**Apis mellifera 411647, Calumenin**

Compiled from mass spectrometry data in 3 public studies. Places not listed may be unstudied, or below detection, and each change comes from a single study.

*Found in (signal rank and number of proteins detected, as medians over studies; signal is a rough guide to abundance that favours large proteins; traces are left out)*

venom: #60 of 450 (1 study)
sperm: #340 of 3400 (1 study)
whole body: #360 of 1700 (1 study)